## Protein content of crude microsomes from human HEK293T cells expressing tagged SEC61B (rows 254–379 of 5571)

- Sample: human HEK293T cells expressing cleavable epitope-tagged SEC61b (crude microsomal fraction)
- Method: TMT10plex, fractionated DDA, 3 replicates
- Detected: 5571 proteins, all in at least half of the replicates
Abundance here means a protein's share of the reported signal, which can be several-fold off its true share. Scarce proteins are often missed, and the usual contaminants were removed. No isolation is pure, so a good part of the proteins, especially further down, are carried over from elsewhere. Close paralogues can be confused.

{"gene_name": "PGK1", "protein_id": "P00558", "protein_name": "Phosphoglycerate kinase 1", "amount (%)": 0.069, "usual_location": "cytoplasm and cytosol"}
{"gene_name": "RAB11B", "protein_id": "Q15907", "protein_name": "Ras-related protein Rab-11B", "amount (%)": 0.068, "usual_location": "recycling endosome membrane and cytoplasmic vesicle"}
{"gene_name": "LMAN1", "protein_id": "P49257", "protein_name": "Protein ERGIC-53", "amount (%)": 0.068, "usual_location": "endoplasmic reticulum and Golgi"}
{"gene_name": "ELAVL1", "protein_id": "Q15717", "protein_name": "ELAV-like protein 1", "amount (%)": 0.068, "usual_location": "cytoplasm and nucleus"}
{"gene_name": "SERPINH1", "protein_id": "P50454", "protein_name": "Serpin H1", "amount (%)": 0.068, "usual_location": "endoplasmic reticulum"}
{"gene_name": "RPL32", "protein_id": "P62910", "protein_name": "Large ribosomal subunit protein eL32", "amount (%)": 0.068, "usual_location": "cytoplasm"}
{"gene_name": "RALY", "protein_id": "Q9UKM9", "protein_name": "RNA-binding protein Raly", "amount (%)": 0.068, "usual_location": "nucleus"}
{"gene_name": "RPL27A", "protein_id": "P46776", "protein_name": "Large ribosomal subunit protein uL15", "amount (%)": 0.067, "usual_location": "cytoplasm"}
{"gene_name": "FLNA", "protein_id": "P21333", "protein_name": "Filamin-A", "amount (%)": 0.067, "usual_location": "cytoplasm and cell cortex"}
{"gene_name": "RAB11A", "protein_id": "P62491", "protein_name": "Ras-related protein Rab-11A", "amount (%)": 0.067, "usual_location": "cell membrane and endosome membrane"}
{"gene_name": "PSMB7", "protein_id": "Q99436", "protein_name": "Proteasome subunit beta type-7", "amount (%)": 0.067, "usual_location": "cytoplasm and nucleus"}
{"gene_name": "GNL2", "protein_id": "Q13823", "protein_name": "Nucleolar GTP-binding protein 2", "amount (%)": 0.067, "usual_location": "nucleus and nucleolus"}
{"gene_name": "NCBP1", "protein_id": "Q09161", "protein_name": "Nuclear cap-binding protein subunit 1", "amount (%)": 0.066, "usual_location": "nucleus and cytoplasm"}
{"gene_name": "DKC1", "protein_id": "O60832", "protein_name": "H/ACA ribonucleoprotein complex subunit DKC1", "amount (%)": 0.066, "usual_location": "nucleus and nucleolus"}
{"gene_name": "DHX15", "protein_id": "O43143", "protein_name": "ATP-dependent RNA helicase DHX15", "amount (%)": 0.066, "usual_location": "nucleus and nucleolus"}
{"gene_name": "NIP7", "protein_id": "Q9Y221", "protein_name": "60S ribosome subunit biogenesis protein NIP7 homolog", "amount (%)": 0.066, "usual_location": "nucleus and nucleolus"}
{"gene_name": "TRIM28", "protein_id": "Q13263", "protein_name": "Transcription intermediary factor 1-beta", "amount (%)": 0.066, "usual_location": "nucleus"}
{"gene_name": "DDX24", "protein_id": "Q9GZR7", "protein_name": "ATP-dependent RNA helicase DDX24", "amount (%)": 0.066, "usual_location": "cytoplasm and nucleus"}
{"gene_name": "PYGL", "protein_id": "P06737", "protein_name": "Glycogen phosphorylase, liver form", "amount (%)": 0.065, "usual_location": "cytoplasm and cytosol"}
{"gene_name": "HSD17B4", "protein_id": "P51659", "protein_name": "Peroxisomal multifunctional enzyme type 2", "amount (%)": 0.065, "usual_location": "peroxisome"}
{"gene_name": "GYS1", "protein_id": "P13807", "protein_name": "Glycogen [starch] synthase, muscle", "amount (%)": 0.065, "usual_location": ""}
{"gene_name": "H1-0", "protein_id": "P07305", "protein_name": "Histone H1.0", "amount (%)": 0.065, "usual_location": "nucleus and chromosome"}
{"gene_name": "DDX56", "protein_id": "Q9NY93", "protein_name": "Probable ATP-dependent RNA helicase DDX56", "amount (%)": 0.064, "usual_location": "nucleus and nucleolus"}
{"gene_name": "LDHB", "protein_id": "P07195", "protein_name": "L-lactate dehydrogenase B chain", "amount (%)": 0.064, "usual_location": "cytoplasm and mitochondrion"}
{"gene_name": "CKAP4", "protein_id": "Q07065", "protein_name": "Cytoskeleton-associated protein 4", "amount (%)": 0.064, "usual_location": "endoplasmic reticulum and cell membrane"}
{"gene_name": "ATP1A3", "protein_id": "P13637", "protein_name": "Sodium/potassium-transporting ATPase subunit alpha-3", "amount (%)": 0.064, "usual_location": "cell membrane"}
{"gene_name": "MIA3", "protein_id": "Q5JRA6", "protein_name": "Transport and Golgi organization protein 1 homolog", "amount (%)": 0.064, "usual_location": "endoplasmic reticulum"}
{"gene_name": "SNRPB2", "protein_id": "P08579", "protein_name": "U2 small nuclear ribonucleoprotein B''", "amount (%)": 0.064, "usual_location": "nucleus"}
{"gene_name": "ZNF326", "protein_id": "Q5BKZ1", "protein_name": "DBIRD complex subunit ZNF326", "amount (%)": 0.063, "usual_location": "nucleus"}
{"gene_name": "MYO1B", "protein_id": "O43795", "protein_name": "Unconventional myosin-Ib", "amount (%)": 0.063, "usual_location": ""}
{"gene_name": "XRCC5", "protein_id": "P13010", "protein_name": "X-ray repair cross-complementing protein 5", "amount (%)": 0.063, "usual_location": "nucleus and nucleolus"}
{"gene_name": "STT3A", "protein_id": "P46977", "protein_name": "Dolichyl-diphosphooligosaccharide--protein glycosyltransferase subunit STT3A", "amount (%)": 0.063, "usual_location": "endoplasmic reticulum"}
{"gene_name": "MDN1", "protein_id": "Q9NU22", "protein_name": "Midasin", "amount (%)": 0.063, "usual_location": "nucleus and nucleolus"}
{"gene_name": "SNRPA", "protein_id": "P09012", "protein_name": "U1 small nuclear ribonucleoprotein A", "amount (%)": 0.063, "usual_location": "nucleus"}
{"gene_name": "TPM4", "protein_id": "P67936", "protein_name": "Tropomyosin alpha-4 chain", "amount (%)": 0.062, "usual_location": "cytoplasm and cytoskeleton"}
{"gene_name": "ITPR1", "protein_id": "Q14643", "protein_name": "Inositol 1,4,5-trisphosphate-gated calcium channel ITPR1", "amount (%)": 0.062, "usual_location": "endoplasmic reticulum and cytoplasmic vesicle"}
{"gene_name": "DDX27", "protein_id": "Q96GQ7", "protein_name": "Probable ATP-dependent RNA helicase DDX27", "amount (%)": 0.062, "usual_location": "nucleus and nucleolus"}
{"gene_name": "NUCB2", "protein_id": "P80303", "protein_name": "Nucleobindin-2", "amount (%)": 0.062, "usual_location": "Golgi and membrane"}
{"gene_name": "LMNB1", "protein_id": "P20700", "protein_name": "Lamin-B1", "amount (%)": 0.062, "usual_location": "nucleus"}
{"gene_name": "STRAP", "protein_id": "Q9Y3F4", "protein_name": "Serine-threonine kinase receptor-associated protein", "amount (%)": 0.062, "usual_location": "cytoplasm and nucleus"}
{"gene_name": "MSN", "protein_id": "P26038", "protein_name": "Moesin", "amount (%)": 0.061, "usual_location": "cell membrane and cytoplasm"}
{"gene_name": "LARS1", "protein_id": "Q9P2J5", "protein_name": "Leucine--tRNA ligase, cytoplasmic", "amount (%)": 0.061, "usual_location": "cytoplasm"}
{"gene_name": "PPP1CA", "protein_id": "P62136", "protein_name": "Serine/threonine-protein phosphatase PP1-alpha catalytic subunit", "amount (%)": 0.061, "usual_location": "cytoplasm and nucleus"}
{"gene_name": "PNN", "protein_id": "Q9H307", "protein_name": "Pinin", "amount (%)": 0.061, "usual_location": "nucleus and cell junction"}
{"gene_name": "RDX", "protein_id": "P35241", "protein_name": "Radixin", "amount (%)": 0.061, "usual_location": "cell membrane and cytoplasm"}
{"gene_name": "CAD", "protein_id": "P27708", "protein_name": "Multifunctional protein CAD", "amount (%)": 0.061, "usual_location": "cytoplasm and nucleus"}
{"gene_name": "FBL", "protein_id": "P22087", "protein_name": "rRNA 2'-O-methyltransferase fibrillarin", "amount (%)": 0.061, "usual_location": "nucleus and nucleolus"}
{"gene_name": "SMARCA5", "protein_id": "O60264", "protein_name": "SWI/SNF-related matrix-associated actin-dependent regulator of chromatin subfamily A member 5", "amount (%)": 0.06, "usual_location": "nucleus and chromosome"}
{"gene_name": "SND1", "protein_id": "Q7KZF4", "protein_name": "Staphylococcal nuclease domain-containing protein 1", "amount (%)": 0.06, "usual_location": "cytoplasm and nucleus"}
{"gene_name": "SRSF7", "protein_id": "Q16629", "protein_name": "Serine/arginine-rich splicing factor 7", "amount (%)": 0.06, "usual_location": "nucleus and cytoplasm"}
{"gene_name": "NUMA1", "protein_id": "Q14980", "protein_name": "Nuclear mitotic apparatus protein 1", "amount (%)": 0.06, "usual_location": "nucleus and nucleoplasm"}
{"gene_name": "RPL3L", "protein_id": "Q92901", "protein_name": "Ribosomal protein uL3-like", "amount (%)": 0.06, "usual_location": ""}
{"gene_name": "VCP", "protein_id": "P55072", "protein_name": "Transitional endoplasmic reticulum ATPase", "amount (%)": 0.06, "usual_location": "cytoplasm and cytosol"}
{"gene_name": "TUBB4A", "protein_id": "P04350", "protein_name": "Tubulin beta-4A chain", "amount (%)": 0.059, "usual_location": "cytoplasm and cytoskeleton"}
{"gene_name": "ESYT1", "protein_id": "Q9BSJ8", "protein_name": "Extended synaptotagmin-1", "amount (%)": 0.059, "usual_location": "endoplasmic reticulum and cell membrane"}
{"gene_name": "FTSJ3", "protein_id": "Q8IY81", "protein_name": "pre-rRNA 2'-O-ribose RNA methyltransferase FTSJ3", "amount (%)": 0.059, "usual_location": "nucleus and nucleolus"}
{"gene_name": "BRIX1", "protein_id": "Q8TDN6", "protein_name": "Ribosome biogenesis protein BRX1 homolog", "amount (%)": 0.059, "usual_location": "nucleus and nucleolus"}
{"gene_name": "SCP2", "protein_id": "P22307", "protein_name": "Sterol carrier protein 2", "amount (%)": 0.058, "usual_location": "peroxisome and cytoplasm"}
{"gene_name": "IRS4", "protein_id": "O14654", "protein_name": "Insulin receptor substrate 4", "amount (%)": 0.058, "usual_location": "cell membrane"}
{"gene_name": "DNAJC13", "protein_id": "O75165", "protein_name": "DnaJ homolog subfamily C member 13", "amount (%)": 0.058, "usual_location": "early endosome and early endosome membrane"}
{"gene_name": "AGPS", "protein_id": "O00116", "protein_name": "Alkyldihydroxyacetonephosphate synthase, peroxisomal", "amount (%)": 0.058, "usual_location": "peroxisome"}
{"gene_name": "PLEC", "protein_id": "Q15149", "protein_name": "Plectin", "amount (%)": 0.058, "usual_location": "cytoplasm and cytoskeleton"}
{"gene_name": "HNRNPH3", "protein_id": "P31942", "protein_name": "Heterogeneous nuclear ribonucleoprotein H3", "amount (%)": 0.058, "usual_location": "nucleus"}
{"gene_name": "ITPR3", "protein_id": "Q14573", "protein_name": "Inositol 1,4,5-trisphosphate-gated calcium channel ITPR3", "amount (%)": 0.058, "usual_location": "endoplasmic reticulum and cytoplasmic vesicle"}
{"gene_name": "NONO", "protein_id": "Q15233", "protein_name": "Non-POU domain-containing octamer-binding protein", "amount (%)": 0.058, "usual_location": "nucleus and nucleolus"}
{"gene_name": "EIF4A2", "protein_id": "Q14240", "protein_name": "Eukaryotic initiation factor 4A-II", "amount (%)": 0.057, "usual_location": ""}
{"gene_name": "IMPDH1", "protein_id": "P20839", "protein_name": "Inosine-5'-monophosphate dehydrogenase 1", "amount (%)": 0.057, "usual_location": "cytoplasm and nucleus"}
{"gene_name": "BCAP31", "protein_id": "P51572", "protein_name": "B-cell receptor-associated protein 31", "amount (%)": 0.057, "usual_location": "endoplasmic reticulum"}
{"gene_name": "TLN1", "protein_id": "Q9Y490", "protein_name": "Talin-1", "amount (%)": 0.056, "usual_location": "cell projection and ruffle membrane"}
{"gene_name": "RRP1", "protein_id": "P56182", "protein_name": "Ribosomal RNA processing protein 1 homolog A", "amount (%)": 0.056, "usual_location": "nucleus and nucleolus"}
{"gene_name": "SACM1L", "protein_id": "Q9NTJ5", "protein_name": "Phosphatidylinositol-3-phosphatase SAC1", "amount (%)": 0.056, "usual_location": "endoplasmic reticulum and Golgi"}
{"gene_name": "SRSF10", "protein_id": "O75494", "protein_name": "Serine/arginine-rich splicing factor 10", "amount (%)": 0.056, "usual_location": "nucleus and cytoplasm"}
{"gene_name": "GNG12", "protein_id": "Q9UBI6", "protein_name": "Guanine nucleotide-binding protein G(I)/G(S)/G(O) subunit gamma-12", "amount (%)": 0.055, "usual_location": "cell membrane"}
{"gene_name": "MFAP1", "protein_id": "P55081", "protein_name": "Microfibrillar-associated protein 1", "amount (%)": 0.055, "usual_location": "nucleus"}
{"gene_name": "ANXA2", "protein_id": "P07355", "protein_name": "Annexin A2", "amount (%)": 0.055, "usual_location": "secreted and extracellular space"}
{"gene_name": "TLN2", "protein_id": "Q9Y4G6", "protein_name": "Talin-2", "amount (%)": 0.055, "usual_location": "cytoplasm and cell junction"}
{"gene_name": "SNRNP70", "protein_id": "P08621", "protein_name": "U1 small nuclear ribonucleoprotein 70 kDa", "amount (%)": 0.055, "usual_location": "nucleus and nucleoplasm"}
{"gene_name": "PRPF6", "protein_id": "O94906", "protein_name": "Pre-mRNA-processing factor 6", "amount (%)": 0.055, "usual_location": "nucleus and nucleoplasm"}
{"gene_name": "RPS19", "protein_id": "P39019", "protein_name": "Small ribosomal subunit protein eS19", "amount (%)": 0.055, "usual_location": "cytoplasm and nucleus"}
{"gene_name": "ANXA6", "protein_id": "P08133", "protein_name": "Annexin A6", "amount (%)": 0.054, "usual_location": "cytoplasm and melanosome"}
{"gene_name": "RAB6A", "protein_id": "P20340", "protein_name": "Ras-related protein Rab-6A", "amount (%)": 0.054, "usual_location": "Golgi and cytoplasmic vesicle"}
{"gene_name": "PEX3", "protein_id": "P56589", "protein_name": "Peroxisomal biogenesis factor 3", "amount (%)": 0.054, "usual_location": "peroxisome"}
{"gene_name": "RAB14", "protein_id": "P61106", "protein_name": "Ras-related protein Rab-14", "amount (%)": 0.054, "usual_location": "recycling endosome and early endosome membrane"}
{"gene_name": "PSMD3", "protein_id": "O43242", "protein_name": "26S proteasome non-ATPase regulatory subunit 3", "amount (%)": 0.054, "usual_location": ""}
{"gene_name": "PSMC1", "protein_id": "P62191", "protein_name": "26S proteasome regulatory subunit 4", "amount (%)": 0.054, "usual_location": "cytoplasm and nucleus"}
{"gene_name": "YBX3", "protein_id": "P16989", "protein_name": "Y-box-binding protein 3", "amount (%)": 0.053, "usual_location": "cytoplasm and nucleus"}
{"gene_name": "PHGDH", "protein_id": "O43175", "protein_name": "D-3-phosphoglycerate dehydrogenase", "amount (%)": 0.053, "usual_location": ""}
{"gene_name": "HNRNPUL2", "protein_id": "Q1KMD3", "protein_name": "Heterogeneous nuclear ribonucleoprotein U-like protein 2", "amount (%)": 0.053, "usual_location": "nucleus"}
{"gene_name": "NME2", "protein_id": "P22392", "protein_name": "Nucleoside diphosphate kinase B", "amount (%)": 0.053, "usual_location": "cytoplasm and cell projection"}
{"gene_name": "UFL1", "protein_id": "O94874", "protein_name": "E3 UFM1-protein ligase 1", "amount (%)": 0.052, "usual_location": "endoplasmic reticulum and cytoplasm"}
{"gene_name": "RPS25", "protein_id": "P62851", "protein_name": "Small ribosomal subunit protein eS25", "amount (%)": 0.052, "usual_location": "cytoplasm"}
{"gene_name": "DBN1", "protein_id": "Q16643", "protein_name": "Drebrin", "amount (%)": 0.051, "usual_location": "cytoplasm and cell projection"}
{"gene_name": "EFTUD2", "protein_id": "Q15029", "protein_name": "116 kDa U5 small nuclear ribonucleoprotein component", "amount (%)": 0.051, "usual_location": "nucleus"}
{"gene_name": "FMR1", "protein_id": "Q06787", "protein_name": "Fragile X messenger ribonucleoprotein 1", "amount (%)": 0.051, "usual_location": "cytoplasm and cytoplasmic ribonucleoprotein granule"}
{"gene_name": "SSB", "protein_id": "P05455", "protein_name": "Lupus La protein", "amount (%)": 0.051, "usual_location": "nucleus"}
{"gene_name": "POR", "protein_id": "P16435", "protein_name": "NADPH--cytochrome P450 reductase", "amount (%)": 0.051, "usual_location": "endoplasmic reticulum"}
{"gene_name": "ATP5F1A", "protein_id": "P25705", "protein_name": "ATP synthase F(1) complex subunit alpha, mitochondrial", "amount (%)": 0.051, "usual_location": "mitochondrion and cell membrane"}
{"gene_name": "UGGT1", "protein_id": "Q9NYU2", "protein_name": "UDP-glucose:glycoprotein glucosyltransferase 1", "amount (%)": 0.05, "usual_location": "endoplasmic reticulum"}
{"gene_name": "PFN1", "protein_id": "P07737", "protein_name": "Profilin-1", "amount (%)": 0.05, "usual_location": "cytoplasm and cytoskeleton"}
{"gene_name": "CEBPZ", "protein_id": "Q03701", "protein_name": "CCAAT/enhancer-binding protein zeta", "amount (%)": 0.05, "usual_location": "nucleus"}
{"gene_name": "CCT6A", "protein_id": "P40227", "protein_name": "T-complex protein 1 subunit zeta", "amount (%)": 0.05, "usual_location": "cytoplasm"}
{"gene_name": "YWHAZ", "protein_id": "P63104", "protein_name": "14-3-3 protein zeta/delta", "amount (%)": 0.049, "usual_location": "cytoplasm and melanosome"}
{"gene_name": "CSDE1", "protein_id": "O75534", "protein_name": "Cold shock domain-containing protein E1", "amount (%)": 0.049, "usual_location": "cytoplasm and stress granule"}
{"gene_name": "RAN", "protein_id": "P62826", "protein_name": "GTP-binding nuclear protein Ran", "amount (%)": 0.049, "usual_location": "nucleus and cytoplasm"}
{"gene_name": "EMD", "protein_id": "P50402", "protein_name": "Emerin", "amount (%)": 0.049, "usual_location": "nucleus"}
{"gene_name": "MTHFD1", "protein_id": "P11586", "protein_name": "C-1-tetrahydrofolate synthase, cytoplasmic", "amount (%)": 0.048, "usual_location": "cytoplasm"}
{"gene_name": "RTTN", "protein_id": "Q86VV8", "protein_name": "Rotatin", "amount (%)": 0.048, "usual_location": "cytoplasm and cytoskeleton"}
{"gene_name": "ERLIN2", "protein_id": "O94905", "protein_name": "Erlin-2", "amount (%)": 0.048, "usual_location": "endoplasmic reticulum"}
{"gene_name": "PTBP1", "protein_id": "P26599", "protein_name": "Polypyrimidine tract-binding protein 1", "amount (%)": 0.048, "usual_location": "nucleus"}
{"gene_name": "MKI67", "protein_id": "P46013", "protein_name": "Proliferation marker protein Ki-67", "amount (%)": 0.047, "usual_location": "chromosome and nucleus"}
{"gene_name": "AHCY", "protein_id": "P23526", "protein_name": "Adenosylhomocysteinase", "amount (%)": 0.047, "usual_location": "cytoplasm and melanosome"}
{"gene_name": "MDH1", "protein_id": "P40925", "protein_name": "Malate dehydrogenase, cytoplasmic", "amount (%)": 0.047, "usual_location": "cytoplasm and cytosol"}
{"gene_name": "KRT8", "protein_id": "P05787", "protein_name": "Keratin, type II cytoskeletal 8", "amount (%)": 0.047, "usual_location": "cytoplasm and nucleus"}
{"gene_name": "RAB7A", "protein_id": "P51149", "protein_name": "Ras-related protein Rab-7a", "amount (%)": 0.047, "usual_location": "cytoplasmic vesicle and phagosome membrane"}
{"gene_name": "SRSF12", "protein_id": "Q8WXF0", "protein_name": "Serine/arginine-rich splicing factor 12", "amount (%)": 0.046, "usual_location": "nucleus"}
{"gene_name": "NOC2L", "protein_id": "Q9Y3T9", "protein_name": "Nucleolar complex protein 2 homolog", "amount (%)": 0.046, "usual_location": "nucleus and nucleoplasm"}
{"gene_name": "HSPA4", "protein_id": "P34932", "protein_name": "Heat shock 70 kDa protein 4", "amount (%)": 0.046, "usual_location": "cytoplasm"}
{"gene_name": "FAM120A", "protein_id": "Q9NZB2", "protein_name": "Constitutive coactivator of PPAR-gamma-like protein 1", "amount (%)": 0.046, "usual_location": "cytoplasm and cell membrane"}
{"gene_name": "TPP2", "protein_id": "P29144", "protein_name": "Tripeptidyl-peptidase 2", "amount (%)": 0.046, "usual_location": "cytoplasm and nucleus"}
{"gene_name": "PPAN", "protein_id": "Q9NQ55", "protein_name": "Suppressor of SWI4 1 homolog", "amount (%)": 0.046, "usual_location": "nucleus and nucleolus"}
{"gene_name": "TUBB3", "protein_id": "Q13509", "protein_name": "Tubulin beta-3 chain", "amount (%)": 0.046, "usual_location": "cytoplasm and cytoskeleton"}
{"gene_name": "RPS15A", "protein_id": "P62244", "protein_name": "Small ribosomal subunit protein uS8", "amount (%)": 0.046, "usual_location": "cytoplasm and nucleus"}
{"gene_name": "PRDX4", "protein_id": "Q13162", "protein_name": "Peroxiredoxin-4", "amount (%)": 0.046, "usual_location": "cytoplasm and endoplasmic reticulum"}
{"gene_name": "RPS21", "protein_id": "P63220", "protein_name": "Small ribosomal subunit protein eS21", "amount (%)": 0.046, "usual_location": "cytoplasm and cytosol"}
{"gene_name": "KPNB1", "protein_id": "Q14974", "protein_name": "Importin subunit beta-1", "amount (%)": 0.045, "usual_location": "cytoplasm and nucleus"}
{"gene_name": "SAP18", "protein_id": "O00422", "protein_name": "Histone deacetylase complex subunit SAP18", "amount (%)": 0.045, "usual_location": "nucleus and cytoplasm"}